Ubiquinol-cytochrome c reductase core protein 2 (UQCRC2), Chlorocebus sabaeus [A0A0D9R493]

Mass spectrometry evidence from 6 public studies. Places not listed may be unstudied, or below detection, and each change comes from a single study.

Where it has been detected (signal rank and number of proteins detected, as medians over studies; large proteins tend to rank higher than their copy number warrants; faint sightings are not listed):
- COS-7 cells — no. 600 of 7900 (1 study)
- Vero E6 cells — no. 500 of 5100 (2 studies, 460 to 530)
- Vero E6 cells (Chlorocebus sabaeus with Severe acute respiratory syndrome coronavirus 2) — no. 470 of 4300 (5 studies, 200 to 770)